**Proteins in abundant-protein-depleted preoperative plasma from human stage II right-sided colon cancer patients**

Blood plasma was collected before surgery from colorectal cancer patients whose stage II tumours lay in the right colon. The twelve most abundant plasma proteins, including albumin, immunoglobulins, transferrin, haptoglobin and apolipoprotein A-I, were removed by immunodepletion. The remaining proteins were digested and measured by label-free data-independent mass spectrometry.

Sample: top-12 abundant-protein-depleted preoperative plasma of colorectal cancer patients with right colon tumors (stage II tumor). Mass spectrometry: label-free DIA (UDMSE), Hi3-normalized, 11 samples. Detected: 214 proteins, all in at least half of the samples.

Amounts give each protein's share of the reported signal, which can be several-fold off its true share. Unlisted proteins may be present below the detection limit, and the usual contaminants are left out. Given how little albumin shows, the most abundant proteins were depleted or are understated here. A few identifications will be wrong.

C3/EIF2S1/OR9G9/…	14%
HPX/SUOX/B4GALNT1/…	9.6%
CP/FAF2/CEP170P1/…	6.9%
GC	5.2%
CFB	4.3%
A1BG	3.7%
ITIH2	3%
ITIH4	2.5%
SERPINC1	2.5%
SERPING1	2.4%
APOH	2.4%
AHSG	2.4%
ITIH1	2.3%
APOA4	2.3%
KNG1	2%
F2	1.8%
VTN	1.8%
PLG/PLGLB1/PLGLA/…	1.6%
SERPINA3	1.2%
AFM	1.2%
AMBP	1.1%
CFH	1%
HRG	0.98%
C9	0.92%
C5	0.86%
CLU	0.82%
AGT	0.82%
C4BPA	0.8%
GSN	0.8%
LRG1/ZNF155/DDX24/…	0.66%
SERPIND1	0.65%
SERPINF2	0.58%
RBP4	0.58%
CFI/PRAMEF19	0.58%
APOE	0.57%
PGLYRP2	0.57%
CEACAM1	0.56%
C1R	0.52%
TTR	0.51%
PON1	0.4%
APOC3	0.38%
C8B	0.35%
IGFALS/RGS21	0.34%
C1S	0.32%
LUM	0.29%
PROS1	0.29%
KLKB1	0.27%
C7	0.26%
C6	0.26%
C8A	0.26%
PIK3CG	0.25%
EIF4A3	0.25%
SERPINF1	0.25%
C4A	0.24%
C1QB	0.22%
ITIH3	0.22%
SERPINA4	0.22%
C8G	0.19%
CPN2	0.19%
ANXA1	0.19%
APOC1/EHD4	0.19%
SAA4/MGAT5	0.18%
APOD	0.17%
ACTB/ACTG1	0.17%
ANKRD12	0.17%
F10	0.16%
SERPINA6	0.16%
AZGP1	0.16%
NSF	0.16%
CNDP1	0.15%
CROCC2	0.15%
LRRC36/SNRPA1	0.15%
C2	0.14%
SERPINA10	0.13%
CLEC3B	0.12%
POTEF/POTEE/POTEJ/…	0.12%
IBTK	0.11%
MYO5B	0.11%
EPS8	0.11%
HABP2	0.1%
PPBP	0.1%
APOC2	0.098%
GPX3	0.097%
APOL1	0.095%
DEPDC1/SNTB1	0.089%
HPR	0.089%
F12	0.087%
CNGA4	0.081%
CFP	0.081%
ATRN	0.079%
C4BPB	0.076%
C1QA	0.073%
APOM	0.07%
PRKG1	0.066%
GPLD1	0.064%
PON3	0.062%
MCC	0.062%
C1QC	0.061%
CPN1	0.061%
F9	0.061%
ACTC1/ACTA2/ACTA1/…	0.057%
TRIM42	0.056%
SELENOP	0.054%
ECM1	0.052%
CPB2	0.05%
TTC21B	0.049%
ZNFX1	0.048%
LGALS3BP	0.048%
SERPINA7	0.046%
LARS1	0.044%
BCHE	0.043%
BTD	0.04%
APC2	0.039%
C1RL	0.038%
CMIP/PENK/AP3M2	0.037%
PIK3C2B/IL31RA	0.035%
TTLL6	0.035%
LCAT	0.033%
STX2	0.033%
SHBG	0.032%
MAP3K15	0.032%
FETUB	0.032%
HBA1	0.031%
H3BMM5 Vacuolar protein sorting-associated protein 33A	0.03%
KIF16B	0.03%
FHAD1	0.029%
CA1	0.028%
APOF	0.028%
IGF2	0.028%
DRP2	0.028%
HBB/HBG1/HBG2	0.028%
MASP1	0.027%
HGFAC	0.027%
PRKCD	0.026%
NIN	0.026%
KDM3A	0.025%
CRP	0.025%
SOD3	0.024%
MAP7D1	0.024%
PRG4	0.023%
MAP7/SASS6	0.023%
CFHR2	0.023%
PIK3CA	0.023%
CCDC88A	0.023%
APCS	0.022%
CD14	0.022%
RCN1	0.022%
ACTBL2	0.022%
BAZ2B	0.021%
TVP23C/TVP23B	0.02%
HMGB1	0.02%
FCN3	0.019%
COL6A6/GALK1/FADD/…	0.019%
CST3	0.019%
THBS1	0.018%
MST1	0.018%
SYN2	0.018%
PZP	0.018%
EFEMP1	0.017%
ACSL5	0.016%
LBP	0.016%
CROCC/PASK/FAM86B2/…	0.016%
PF4/PF4V1	0.015%
GRHL3	0.015%
BICD1	0.015%
FILIP1	0.015%
KIF7	0.014%
SSB	0.014%
IGFBP3	0.013%
GBP3	0.013%
PROC	0.013%
SAMD4A	0.012%
METTL18	0.012%
GLP1R	0.011%
MBL2	0.011%
CD5L	0.011%
DSEL	0.011%
HAS3	0.011%
C4B	0.01%
PI16	0.01%
APOC4	0.01%
H0YJW9 Uncharacterized protein	0.0099%
SIPA1L1	0.0098%
GZMA	0.0097%
TMEM30CP	0.0097%
CFHR5	0.0092%
MAP7D3	0.0082%
LCMT1	0.008%
MTCL1	0.0072%
IQCE	0.0071%
NLRP5	0.0069%
AMPD3	0.0067%
PLCH2	0.0064%
CYP26B1	0.0057%
LYZ	0.0056%
CNK3/IPCEF1/IPCEF1/ZC3HAV1L	0.0054%
SLFN12L	0.0052%
PUS7	0.0051%
PDHB	0.005%
PRAMEF12	0.0043%
EPHA5	0.0043%
RAD54L	0.0042%
PFN1	0.0035%
SAA1	0.0033%
PPL	0.003%
FBLN1	0.0029%
CFD	0.0015%
FERMT3	0.0015%
GBP2	0.0014%
CFHR4	0.00096%
CFHR1	0.00089%
MORC2	0.0006%
SAA2	0.00046%
CDH6	0.00023%

Complement C3, hemopexin and ceruloplasmin lead the list, followed by other liver-made plasma proteins such as complement factors, serpin protease inhibitors, inter-alpha-trypsin inhibitor chains and carrier proteins like vitamin D-binding protein and afamin. Because the most abundant plasma proteins were depleted, their low or undetected levels here reflect sample preparation rather than biology. Ceruloplasmin, which the study links to patient survival, is among the most abundant remaining proteins. The values are each protein's share of the total measured intensity, not absolute amounts.